**Human cytomegalovirus UL145 Protein UL145 [F5HF44]**

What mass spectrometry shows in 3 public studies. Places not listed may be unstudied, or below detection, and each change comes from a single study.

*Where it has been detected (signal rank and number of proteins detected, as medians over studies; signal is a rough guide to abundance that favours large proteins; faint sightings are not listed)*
• HFFF2 cells (Homo sapiens with Human betaherpesvirus 5) — rank 3000 of 6800 (1 study)
• fibroblasts (Homo sapiens with human cytomegalovirus) — rank 3000 of 6600 (1 study)
• fibroblasts (Homo sapiens with Human betaherpesvirus 5) — rank 3400 of 6900 (1 study)
• HFFF-TERT fibroblasts (Homo sapiens with Human betaherpesvirus 5) — rank 5200 of 7800 (1 study)